## High mobility group protein 1 (HMO1), Saccharomyces cerevisiae

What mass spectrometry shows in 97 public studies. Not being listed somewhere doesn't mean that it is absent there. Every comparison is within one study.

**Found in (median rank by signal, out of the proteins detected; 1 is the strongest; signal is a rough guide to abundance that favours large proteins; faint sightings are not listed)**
* cultured cells | no. 680 of 3000 (83 studies, middle half 530 to 950)
* colonies | no. 730 of 2500 (1 study)
* meiotic cells | no. 1200 of 2600 (1 study)

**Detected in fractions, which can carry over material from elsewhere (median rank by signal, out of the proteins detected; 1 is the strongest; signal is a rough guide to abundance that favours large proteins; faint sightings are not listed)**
* cultured cells, nucleus | no. 100 of 3300 (1 study)
* cultured cells, 12,000 g pellet | no. 140 of 3600 (1 study)
* cultured cells, 6,000 g pellet | no. 170 of 4000 (1 study)
* cultured cells, 24,000 g pellet | no. 160 of 3400 (1 study)
* cultured cells, chromatin | no. 230 of 4300 (2 studies, 200 to 260)
* cultured cells, 78,000 g pellet | no. 190 of 2800 (1 study)
* cultured cells, 3,000 g pellet | no. 310 of 3900 (1 study)
* cultured cells, 1,000 g pellet | no. 340 of 3900 (1 study)
* cultured cells, mitochondria | no. 560 of 3500 (2 studies, 470 to 650)
* cultured cells, insoluble fraction | no. 530 of 3000 (2 studies, 420 to 650)
* cultured cells, soluble fraction | no. 540 of 2700 (2 studies, 330 to 750)
* cultured cells, vacuoles | no. 510 of 2000 (1 study)
* cultured cells, cytosol | no. 690 of 2600 (1 study)
* cultured cells, crude membranes | no. 890 of 3500 (1 study)

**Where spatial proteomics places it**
* nucleus | yeast cells

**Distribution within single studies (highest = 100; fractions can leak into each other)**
* fractions of cultured cells: ER membranes, Rtn1 immunoisolation 100, whole 74, crude membranes 58, carbonate-washed membranes 9
* fractions of cultured cells: 12,000 g pellet 100, 24,000 g pellet 93, 6,000 g pellet 78, 78,000 g pellet 63, down to cytosol 12

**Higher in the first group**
* 42 °C for 30 min vs 25 °C [soluble fraction of Saccharomyces cerevisiae cultures]: 1.7x (n=6)
* 10 mM 3-AT (15 min) vs untreated, monosome fraction [sucrose gradient fractions of formaldehyde-crosslinked cytoplasmic extracts from Saccharomyces cerevisiae BY4741 cells]: 2.1x (n=4)

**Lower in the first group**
* Zeocin vs untreated, in wild-type cells [chromatin fraction of alpha-factor G1-arrested Saccharomyces cerevisiae cells]: 4.2x (n=3)
* 42 °C for 60 min vs 25 °C, Hsf1-depleted Msn2/4-deleted cells [Saccharomyces cerevisiae cells]: 1.8x (n=3)
* Hsf1 depletion with Msn2/Msn4 deletion vs wild type, at 37 °C for 60 min [Saccharomyces cerevisiae cells]: 1.7x (n=3)
* desiccated and rehydrated soluble fraction vs total lysate [clarified lysate of Saccharomyces cerevisiae BY4742 cells from log-phase culture]: 1.8x (n=3)

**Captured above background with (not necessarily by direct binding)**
* HA-PUB1 WT pull-down vs background control pull-down [anti-HA pull-downs from Saccharomyces cerevisiae cell lysates]: 3.7x (n=5)
* telomeric DNA bait vs control DNA bait pull-down, both with RNase H and RNase A [pull-downs with DNA baits from soluble protein extracts of telomerase-negative (tlc1) Saccharomyces cerevisiae cells at senescence, incubated with RNase H and RNase A]: 4.1x (n=3)
* Myc-tagged N-terminal deletion Stm1 pull-down vs control pull-down [anti-Myc pull-downs from Saccharomyces cerevisiae cells]: quantified only in Stm1 deltaN (n=3)

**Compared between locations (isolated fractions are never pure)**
* Elo3-isolated ER membranes vs whole cell lysate [Saccharomyces cerevisiae cells expressing Elo3 bait grown in SCD complete medium]: 8.4x lower (n=3)
* Rtn1-isolated ER membranes vs whole cell lysate [Saccharomyces cerevisiae cells expressing Rtn1 bait grown in SCD complete medium]: 6.7x lower (n=3)

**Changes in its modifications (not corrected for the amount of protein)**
* S153 phosphorylation (Q03973): 8 days of starvation vs exponential growth, both untreated [Saccharomyces cerevisiae cells grown in SD medium]: quantified only in day 8 untreated (n=3)
* S153 phosphorylation (Q03973): starvation vs exponential growth [Saccharomyces cerevisiae BY4741 cells]: 6x higher (n=2)
* S226 phosphorylation (Q03973): nitrogen starvation vs exponential growth, wild type [Saccharomyces cerevisiae wild-type cells grown in synthetic dextrose complete medium]: 2x lower (n=6)